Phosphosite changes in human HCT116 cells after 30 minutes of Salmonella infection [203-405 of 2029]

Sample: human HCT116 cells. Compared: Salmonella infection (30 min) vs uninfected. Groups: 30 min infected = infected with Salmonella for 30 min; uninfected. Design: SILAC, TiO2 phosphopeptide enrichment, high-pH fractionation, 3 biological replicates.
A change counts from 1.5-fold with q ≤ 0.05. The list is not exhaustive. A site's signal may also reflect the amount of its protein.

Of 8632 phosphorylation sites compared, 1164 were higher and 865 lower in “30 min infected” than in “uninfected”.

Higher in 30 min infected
TNKS1BP1 S1029 (182 kDa tankyrase-1-binding protein) [Q9C0C2]: 4.5-fold, 3/3 agree; DNMBP S1005 (Dynamin-binding protein) [Q6XZF7]: 4.5-fold, 3/3 agree; RANBP2 S1509 (E3 SUMO-protein ligase RanBP2) [P49792]: 4.5-fold, 2/2 agree; NDRG1 S342 (Protein NDRG1) [Q92597]: 4.5-fold, 3/3 agree; ZC3H11A S290 (Zinc finger CCCH domain-containing protein 11A) [O75152]: 4.4-fold, 3/3 agree; NUP133 S45 (Nuclear pore complex protein Nup133) [Q8WUM0]: 4.4-fold, 3/3 agree; MAP1B S1852 (Microtubule-associated protein 1B) [P46821]: 4.4-fold, 2/2 agree; AHNAK2 S3408 (Protein AHNAK2) [Q8IVF2]: 4.4-fold, 2/2 agree; PBRM1 S39 (Protein polybromo-1) [Q86U86]: 4.4-fold, 2/2 agree; SLF2 S653 (SMC5-SMC6 complex localization factor protein 2) [Q8IX21]: 4.4-fold, 2/2 agree; CTDSPL2 S9 (CTD small phosphatase-like protein 2) [Q05D32]: 4.4-fold, 3/3 agree; FKBP15 S1024 (FK506-binding protein 15) [Q5T1M5]: 4.4-fold, 2/2 agree; LIMK1 S298 (LIM domain kinase 1) [P53667]: 4.4-fold, 3/3 agree; ARHGEF7 S703 (Rho guanine nucleotide exchange factor 7) [Q14155]: 4.3-fold, 3/3 agree; AKAP12 S569 (A-kinase anchor protein 12) [Q02952]: 4.3-fold, 3/3 agree; RTKN S30 (Rhotekin) [Q9BST9]: 4.3-fold, 2/2 agree; STX7 S126 (Syntaxin-7) [O15400]: 4.3-fold, 3/3 agree; BCAS3 S823 (BCAS3 microtubule associated cell migration factor) [Q9H6U6]: 4.3-fold, 3/3 agree; HCFC1 S666 (Host cell factor 1) [P51610]: 4.3-fold, 3/3 agree; ACIN1 S561 (Apoptotic chromatin condensation inducer in the nucleus) [Q9UKV3]: 4.3-fold, 2/2 agree; APC S2533 (Adenomatous polyposis coli protein) [P25054]: 4.3-fold, 3/3 agree; EIF1 S9 (Eukaryotic translation initiation factor 1) [P41567]: 4.3-fold, 2/2 agree; NAV1 S1000 (Neuron navigator 1) [Q8NEY1]: 4.2-fold, 3/3 agree; AFDN S1721 (Afadin) [P55196]: 4.2-fold, 3/3 agree; LRRFIP2 S18 (Leucine-rich repeat flightless-interacting protein 2) [Q9Y608]: 4.2-fold, 2/2 agree.
DNMBP S1351 (Dynamin-binding protein) [Q6XZF7]: 4.2-fold, 3/3 agree; NCOR2 S67 (Nuclear receptor corepressor 2) [Q9Y618]: 4.1-fold, 3/3 agree; SNX17 S437 (Sorting nexin-17) [Q15036]: 4.1-fold, 2/2 agree; LRRC1 S456 (Leucine-rich repeat-containing protein 1) [Q9BTT6]: 4.1-fold, 3/3 agree; PARN S557 (Poly(A)-specific ribonuclease PARN) [O95453]: 4.1-fold, 3/3 agree; NR2C1 S215 (Nuclear receptor subfamily 2 group C member 1) [P13056]: 4.1-fold, 3/3 agree; DBN1 S345 (Drebrin) [Q16643]: 4.1-fold, 3/3 agree; STARD3NL S39 (MLN64 N-terminal domain homolog) [O95772]: 4.1-fold, 2/2 agree; TRIM28 S473 (Transcription intermediary factor 1-beta) [Q13263]: 4.1-fold, 3/3 agree; SRGAP1 S1029 (SLIT-ROBO Rho GTPase-activating protein 1) [Q7Z6B7]: 4.1-fold, 2/2 agree; OSBPL11 S174 (Oxysterol-binding protein-related protein 11) [Q9BXB4]: 4.1-fold, 2/2 agree; OCLN S358 (Occludin) [Q16625]: 4.1-fold, 3/3 agree; ACIN1 S825 (Apoptotic chromatin condensation inducer in the nucleus) [Q9UKV3]: 4.1-fold, 3/3 agree; GAK S16 (Cyclin-G-associated kinase) [O14976]: 4-fold, 2/2 agree; ELF2 S424 (ETS-related transcription factor Elf-2) [Q15723]: 4-fold, 2/2 agree; CD2AP S86 (CD2-associated protein) [Q9Y5K6]: 4-fold, 2/2 agree; WDR44 T271 (WD repeat-containing protein 44) [Q5JSH3]: 4-fold, 3/3 agree; CAMSAP2 T1279 (Calmodulin-regulated spectrin-associated protein 2) [Q08AD1]: 4-fold, 2/2 agree; FHOD1 S367 (FH1/FH2 domain-containing protein 1) [Q9Y613]: 4-fold, 3/3 agree; CAMSAP2 S1268 (Calmodulin-regulated spectrin-associated protein 2) [Q08AD1]: 4-fold, 2/2 agree; PPP1R9B S205 (Neurabin-2) [Q96SB3]: 4-fold, 3/3 agree; CCNB2 S398 (G2/mitotic-specific cyclin-B2) [O95067]: 4-fold, 2/2 agree; HAUS6 T584 (HAUS augmin-like complex subunit 6) [Q7Z4H7]: 4-fold, 3/3 agree; MADD S813 (MAP kinase-activating death domain protein) [Q8WXG6]: 4-fold, 3/3 agree; ZFC3H1 S352 (Zinc finger C3H1 domain-containing protein) [O60293]: 3.9-fold, 3/3 agree.
SPECC1 S912 (Cytospin-B) [Q5M775]: 3.9-fold, 3/3 agree; RHBDD1 S314 (Rhomboid-related protein 4) [Q8TEB9]: 3.9-fold, 2/2 agree; STK10 S454 (Serine/threonine-protein kinase 10) [O94804]: 3.9-fold, 3/3 agree; RXRA S21 (Retinoic acid receptor RXR-alpha) [P19793]: 3.9-fold, 3/3 agree; DUSP16 S401 (Dual specificity protein phosphatase 16) [Q9BY84]: 3.9-fold, 2/2 agree; WASF2 S293 (Actin-binding protein WASF2) [Q9Y6W5]: 3.9-fold, 3/3 agree; SPAG9 T276 (C-Jun-amino-terminal kinase-interacting protein 4) [O60271]: 3.9-fold, 3/3 agree; RALGAPA1 T754 (Ral GTPase-activating protein subunit alpha-1) [Q6GYQ0]: 3.9-fold, 2/2 agree; RPS6KA4 T687 (Ribosomal protein S6 kinase) [O75676]: 3.9-fold, 3/3 agree; RPS6KA4 S682 (Ribosomal protein S6 kinase) [O75676]: 3.9-fold, 3/3 agree; TACC3 T590 (Transforming acidic coiled-coil-containing protein 3) [Q9Y6A5]: 3.9-fold, 2/2 agree; NUP153 S338 (Nuclear pore complex protein Nup153) [P49790]: 3.9-fold, 3/3 agree; UACA S1353 (Uveal autoantigen with coiled-coil domains and ankyrin repeats) [Q9BZF9]: 3.9-fold, 2/2 agree; GORASP2 T222 (Golgi reassembly-stacking protein 2) [Q9H8Y8]: 3.8-fold, 3/3 agree; SUGP2 S315 (SURP and G-patch domain-containing protein 2) [Q8IX01]: 3.8-fold, 2/2 agree; TAPT1 T529 (Transmembrane anterior posterior transformation protein 1 homolog) [Q6NXT6]: 3.8-fold, 2/2 agree; REPS1 S736 (RalBP1-associated Eps domain-containing protein 1) [Q96D71]: 3.8-fold, 2/2 agree; MATR3 S188 (Matrin-3) [P43243]: 3.8-fold, 3/3 agree; HIRA S661 (Protein HIRA) [P54198]: 3.8-fold, 3/3 agree; KIAA1671 S774 (Uncharacterized protein KIAA1671) [Q9BY89]: 3.8-fold, 2/2 agree; AGFG1 S293 (Arf-GAP domain and FG repeat-containing protein 1) [P52594]: 3.8-fold, 3/3 agree; YAP1 S138 (Transcriptional coactivator YAP1) [P46937]: 3.7-fold, 3/3 agree; ZFYVE16 S939 (Zinc finger FYVE domain-containing protein 16) [Q7Z3T8]: 3.7-fold, 3/3 agree; PHF8 S1021 (Histone lysine demethylase PHF8) [Q9UPP1]: 3.7-fold, 3/3 agree; TRAFD1 S278 (TRAF-type zinc finger domain-containing protein 1) [O14545]: 3.7-fold, 2/2 agree.
NUP133 S41 (Nuclear pore complex protein Nup133) [Q8WUM0]: 3.7-fold, 2/2 agree; IQSEC1 S89 (IQ motif and SEC7 domain-containing protein 1) [Q6DN90]: 3.7-fold, 3/3 agree; OSBPL9 S326 (Oxysterol-binding protein-related protein 9) [Q96SU4]: 3.7-fold, 3/3 agree; RPRD2 S1099 (Regulation of nuclear pre-mRNA domain-containing protein 2) [Q5VT52]: 3.7-fold, 3/3 agree; MAVS S222 (Mitochondrial antiviral-signaling protein) [Q7Z434]: 3.6-fold, 3/3 agree; PTPN12 S449 (Tyrosine-protein phosphatase non-receptor type 12) [Q05209]: 3.6-fold, 3/3 agree; SNX14 S748 (Sorting nexin-14) [Q9Y5W7]: 3.6-fold, 2/2 agree; RIN1 S3 (Ras and Rab interactor 1) [Q13671]: 3.6-fold, 2/2 agree; SPECC1L T865 (Cytospin-A) [Q69YQ0]: 3.6-fold, 2/2 agree; PALD1 S34 and/or S37 (Paladin) [Q9ULE6]: 3.6-fold, 3/3 agree; YWHAG S215 (14-3-3 protein gamma) [P61981]: 3.6-fold, 3/3 agree; PHC2 S704 (Polyhomeotic-like protein 2) [Q8IXK0]: 3.6-fold, 2/2 agree; NUP98 S1018 (Nuclear pore complex protein Nup98-Nup96) [P52948]: 3.6-fold, 2/2 agree; KRT18 S15 (Keratin, type I cytoskeletal 18) [P05783]: 3.6-fold, 2/2 agree; WIPF3 S383 (WAS/WASL-interacting protein family member 3) [A6NGB9]: 3.5-fold, 2/2 agree; USP54 S603 (Ubiquitin carboxyl-terminal hydrolase 54) [Q70EL1]: 3.5-fold, 2/2 agree; TOMM22 S15 (Mitochondrial import receptor subunit TOM22 homolog) [Q9NS69]: 3.5-fold, 3/3 agree; ZNF592 S78 (Zinc finger protein 592) [Q92610]: 3.5-fold, 2/2 agree; RIPK2 S176 (Receptor-interacting serine/threonine-protein kinase 2) [O43353]: 3.5-fold, 3/3 agree; SCRIB S939 (Protein scribble homolog) [Q14160]: 3.5-fold, 2/2 agree; TNKS1BP1 S1297 (182 kDa tankyrase-1-binding protein) [Q9C0C2]: 3.5-fold, 2/2 agree; ERBIN S872 (Erbin) [Q96RT1]: 3.5-fold, 3/3 agree; TTLL12 T20 (Tubulin--tyrosine ligase-like protein 12) [Q14166]: 3.5-fold, 2/2 agree; SLC19A1 S515 (Reduced folate transporter) [P41440]: 3.5-fold, 2/2 agree; PLEC S1554 (Plectin) [Q15149]: 3.5-fold, 2/2 agree.
SNX2 S117 (Sorting nexin-2) [O60749]: 3.5-fold, 3/3 agree; DMXL1 S1896 (DmX-like protein 1) [Q9Y485]: 3.5-fold, 3/3 agree.

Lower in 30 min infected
EXOC7 S250 (Exocyst complex component 7) [Q9UPT5]: 2.9-fold, 2/2 agree; CTNND1 T916 (Catenin delta-1) [O60716]: 2.9-fold, 3/3 agree; LMNA S414 (Prelamin-A/C) [P02545]: 2.9-fold, 2/2 agree; OSBPL11 S181 (Oxysterol-binding protein-related protein 11) [Q9BXB4]: 2.9-fold, 3/3 agree; C12orf45 S178 (NOP protein chaperone 1) [A0A087WT30]: 2.9-fold, 3/3 agree; SRSF5 Y85 (Serine/arginine-rich splicing factor 5) [Q13243]: 2.8-fold, 2/2 agree; RSL1D1 T423 (Ribosomal L1 domain-containing protein 1) [O76021]: 2.8-fold, 2/2 agree; BRSK2 S367 (Serine/threonine-protein kinase BRSK2) [Q8IWQ3]: 2.8-fold, 2/2 agree; POM121C/POM121 S291 (Nuclear envelope pore membrane protein POM 121C) [A8CG34]: 2.8-fold, 2/2 agree; C2orf49 T198 (Ashwin) [Q9BVC5]: 2.8-fold, 3/3 agree; EXOC7 S243 (Exocyst complex component 7) [Q9UPT5]: 2.8-fold, 2/2 agree; EGLN1 S125 (Egl nine homolog 1) [Q9GZT9]: 2.8-fold, 3/3 agree; MKI67 S1937 (Proliferation marker protein Ki-67) [P46013]: 2.8-fold, 3/3 agree; DPF2 T176 (Zinc finger protein ubi-d4) [Q92785]: 2.8-fold, 3/3 agree; GAB2 S543 (GRB2-associated-binding protein 2) [Q9UQC2]: 2.8-fold, 2/2 agree; NUSAP1 T314 (Nucleolar and spindle-associated protein 1) [Q9BXS6]: 2.8-fold, 2/2 agree; CTNND1 S252 (Catenin delta-1) [O60716]: 2.8-fold, 3/3 agree; INCENP T292 (Inner centromere protein) [Q9NQS7]: 2.8-fold, 2/2 agree; TNS1 S1373 (Tensin-1) [Q9HBL0]: 2.8-fold, 2/2 agree; NSD1 S822 (Histone-lysine N-methyltransferase, H3 lysine-36 specific) [Q96L73]: 2.8-fold, 2/2 agree; MKI67 S1207 (Proliferation marker protein Ki-67) [P46013]: 2.8-fold, 3/3 agree; PPP1R14C S25 (Protein phosphatase 1 regulatory subunit 14C) [Q8TAE6]: 2.8-fold, 2/2 agree; RAB11FIP5 S188 (Rab11 family-interacting protein 5) [Q9BXF6]: 2.8-fold, 2/2 agree; PDLIM5 S111 (PDZ and LIM domain protein 5) [Q96HC4]: 2.8-fold, 3/3 agree.
LARP1 T376 (La-related protein 1) [Q6PKG0]: 2.8-fold, 2/2 agree; MKI67 T543 (Proliferation marker protein Ki-67) [P46013]: 2.8-fold, 3/3 agree; LRCH3 S419 (DISP complex protein LRCH3) [Q96II8]: 2.7-fold, 3/3 agree; MYC S308 (Myc proto-oncogene protein) [P01106]: 2.7-fold, 3/3 agree; ZXDC S34 (Zinc finger protein ZXDC) [Q2QGD7]: 2.7-fold, 2/2 agree; CCSER1 S448 (Serine-rich coiled-coil domain-containing protein 1) [Q9C0I3]: 2.7-fold, 3/3 agree; EYA3 T269 (Protein phosphatase EYA3) [Q99504]: 2.7-fold, 2/2 agree; SARG S532 (Specifically androgen-regulated gene protein) [Q9BW04]: 2.7-fold, 2/2 agree; SPAST S245 (Spastin) [Q9UBP0]: 2.7-fold, 2/2 agree; RTKN S543 (Rhotekin) [Q9BST9]: 2.7-fold, 2/2 agree; UFD1 S247 (Ubiquitin recognition factor in ER-associated degradation protein 1) [Q92890]: 2.7-fold, 3/3 agree; EPB41 S555 (Protein 4.1) [P11171]: 2.7-fold, 2/2 agree; ARHGEF16 S191 (Rho guanine nucleotide exchange factor 16) [Q5VV41]: 2.7-fold, 2/2 agree; TOPBP1 S864 (DNA topoisomerase 2-binding protein 1) [Q92547]: 2.7-fold, 2/2 agree; TJP3 S856 (Tight junction protein ZO-3) [O95049]: 2.7-fold, 2/2 agree; PALLD S766 (Palladin) [Q8WX93]: 2.7-fold, 2/2 agree; RPL12 S38 (Large ribosomal subunit protein uL11) [P30050]: 2.7-fold, 3/3 agree; FAM83B S764 (Protein FAM83B) [Q5T0W9]: 2.7-fold, 3/3 agree; RICTOR T1103 (Rapamycin-insensitive companion of mTOR) [Q6R327]: 2.7-fold, 3/3 agree; MAP1B S1400 (Microtubule-associated protein 1B) [P46821]: 2.7-fold, 3/3 agree; EPB41L2 S718 (Band 4.1-like protein 2) [O43491]: 2.7-fold, 3/3 agree; MTCL1 S77 (Microtubule cross-linking factor 1) [Q9Y4B5]: 2.7-fold, 2/2 agree; MKI67 S1329 (Proliferation marker protein Ki-67) [P46013]: 2.7-fold, 2/2 agree; EXPH5 S1767 and/or S1768 (Exophilin-5) [Q8NEV8]: 2.7-fold, 2/2 agree.
PCDH1 S949 (Protocadherin-1) [Q08174]: 2.7-fold, 2/2 agree; NOLC1 T610 (Nucleolar and coiled-body phosphoprotein 1) [Q14978]: 2.7-fold, 3/3 agree; XRCC1 T257 (DNA repair protein XRCC1) [P18887]: 2.7-fold, 2/2 agree; PKP3 T571 (Plakophilin-3) [Q9Y446]: 2.6-fold, 2/2 agree; DOT1L S834 (Histone-lysine N-methyltransferase, H3 lysine-79 specific) [Q8TEK3]: 2.6-fold, 3/3 agree; NUMA1 T2106 (Nuclear mitotic apparatus protein 1) [Q14980]: 2.6-fold, 2/2 agree; EPB41L2 S58 (Band 4.1-like protein 2) [O43491]: 2.6-fold, 2/2 agree; SCRIB S1279 (Protein scribble homolog) [Q14160]: 2.6-fold, 3/3 agree; COIL T303 (Coilin) [P38432]: 2.6-fold, 3/3 agree; EIF4G2 S395 (Eukaryotic translation initiation factor 4 gamma 2) [P78344]: 2.6-fold, 3/3 agree; MINK1 S778 (Misshapen-like kinase 1) [Q8N4C8]: 2.6-fold, 3/3 agree; MGA S607 (MAX gene-associated protein) [Q8IWI9]: 2.6-fold, 3/3 agree; CPSF4 S212 (Cleavage and polyadenylation specificity factor subunit 4) [O95639]: 2.6-fold, 3/3 agree; MKI67 T1557 (Proliferation marker protein Ki-67) [P46013]: 2.6-fold, 2/2 agree; EPS8 T223 (Epidermal growth factor receptor kinase substrate 8) [Q12929]: 2.6-fold, 2/2 agree; SIN3A T435 (Paired amphipathic helix protein Sin3a) [Q96ST3]: 2.6-fold, 2/2 agree; CEP170 S1198 (Centrosomal protein of 170 kDa) [Q5SW79]: 2.6-fold, 3/3 agree; CREB3L2 S191 (Cyclic AMP-responsive element-binding protein 3-like protein 2) [Q70SY1]: 2.6-fold, 2/2 agree; RB1 T841 (Retinoblastoma-associated protein) [P06400]: 2.6-fold, 2/2 agree; TJP2 S325 (Tight junction protein 2) [Q9UDY2]: 2.6-fold, 3/3 agree; PTPN12 S571 (Tyrosine-protein phosphatase non-receptor type 12) [Q05209]: 2.6-fold, 3/3 agree; RASAL2 S736 (Ras GTPase-activating protein nGAP) [Q9UJF2]: 2.6-fold, 3/3 agree; XRCC1 S241 (DNA repair protein XRCC1) [P18887]: 2.6-fold, 3/3 agree; MED1 T1215 (Mediator of RNA polymerase II transcription subunit 1) [Q15648]: 2.6-fold, 3/3 agree.
PABIR2 S130 (PABIR family member 2) [Q7Z309]: 2.6-fold, 2/2 agree; ATAT1 S272 (Alpha-tubulin N-acetyltransferase 1) [Q5SQI0]: 2.6-fold, 2/2 agree; ZC3H13 S64 (Zinc finger CCCH domain-containing protein 13) [Q5T200]: 2.6-fold, 2/2 agree; ZCCHC7 S482 (Zinc finger CCHC domain-containing protein 7) [Q8N3Z6]: 2.6-fold, 2/2 agree; BAZ2A S1184 (Bromodomain adjacent to zinc finger domain protein 2A) [Q9UIF9]: 2.6-fold, 2/2 agree; MTCL1 S196 (Microtubule cross-linking factor 1) [Q9Y4B5]: 2.6-fold, 3/3 agree; PRR11 T287 (Proline-rich protein 11) [Q96HE9]: 2.6-fold, 2/2 agree; DDI2 T104 (Protein DDI1 homolog 2) [Q5TDH0]: 2.5-fold, 2/2 agree; ORC1 S273 (Origin recognition complex subunit 1) [Q13415]: 2.5-fold, 3/3 agree; PLEKHA5 T868 (Pleckstrin homology domain-containing family A member 5) [Q9HAU0]: 2.5-fold, 3/3 agree; MAPK6 S189 (Mitogen-activated protein kinase 6) [Q16659]: 2.5-fold, 2/2 agree; LAD1 S301 (Ladinin-1) [O00515]: 2.5-fold, 2/2 agree; PHLDA2 S42 (Pleckstrin homology-like domain family A member 2) [Q53GA4]: 2.5-fold, 3/3 agree; TRIOBP S1955 (TRIO and F-actin-binding protein) [Q9H2D6]: 2.5-fold, 3/3 agree; MARK1 S588 (Serine/threonine-protein kinase MARK1) [Q9P0L2]: 2.5-fold, 2/2 agree; NOLC1 S397 (Nucleolar and coiled-body phosphoprotein 1) [Q14978]: 2.5-fold, 3/3 agree; NSD2 T110 (Histone-lysine N-methyltransferase NSD2) [O96028]: 2.5-fold, 2/2 agree; AGAP2 S638 (Arf-GAP with GTPase, ANK repeat and PH domain-containing protein 2) [Q99490]: 2.5-fold, 3/3 agree; NDE1 S282 (Nuclear distribution protein nudE homolog 1) [Q9NXR1]: 2.5-fold, 2/2 agree; CENPC T734 (Centromere protein C) [Q03188]: 2.5-fold, 2/2 agree; TTK S821 (Dual specificity protein kinase TTK) [P33981]: 2.5-fold, 2/2 agree; LMNB1 T5 (Lamin-B1) [P20700]: 2.5-fold, 2/2 agree; ZNF740 T124 (Zinc finger protein 740) [Q8NDX6]: 2.5-fold, 2/2 agree; CDC25B S89 (M-phase inducer phosphatase 2) [P30305]: 2.5-fold, 3/3 agree.
RALBP1 S29 (RalA-binding protein 1) [Q15311]: 2.5-fold, 3/3 agree; EML3 S198 (Echinoderm microtubule-associated protein-like 3) [Q32P44]: 2.5-fold, 2/2 agree; NCAPD3 S1372 (Condensin-2 complex subunit D3) [P42695]: 2.5-fold, 2/2 agree; ARHGAP23 S423 (Rho GTPase-activating protein 23) [Q9P227]: 2.5-fold, 2/2 agree; NCL T76 (Nucleolin) [P19338]: 2.5-fold, 2/2 agree.